Title: Acclimation of photosynthesis to environment (APE1), Arabidopsis thaliana

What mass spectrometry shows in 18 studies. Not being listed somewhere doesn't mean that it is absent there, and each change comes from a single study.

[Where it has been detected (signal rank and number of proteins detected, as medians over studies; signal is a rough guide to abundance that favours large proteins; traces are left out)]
- shoot	rank 440 of 2100 (2 studies, 400 to 480)
- leaf	rank 590 of 1700 (6 studies, 440 to 870)
- whole plant	rank 3900 of 10000 (1 study)
- seed	rank 3900 of 7800 (1 study)

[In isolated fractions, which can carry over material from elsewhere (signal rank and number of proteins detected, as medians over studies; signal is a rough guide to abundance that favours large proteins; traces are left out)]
- shoot, thylakoids	rank 100 of 2600 (1 study)
- leaf, thylakoid membranes	rank 120 of 1100 (3 studies, 90 to 150)
- leaf, chloroplasts	rank 290 of 1400 (1 study)

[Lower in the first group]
- rosette leaves of hydroponically grown Arabidopsis thaliana Col-0 plants; simultaneous copper and iron deficiency vs control: 1.9× (n=4)
- 6-day-old Arabidopsis thaliana Col-0 seedlings; lincomycin vs untreated, in Col-0: 15× (n=3)
- 6-day-old Arabidopsis thaliana gun1-102 mutant seedlings; lincomycin vs untreated, in gun1-102 mutant: 12× (n=3)
- whole Arabidopsis thaliana plants; var1-1 mutant vs wild type, under cold stress at 12 °C: 4.4× (n=3)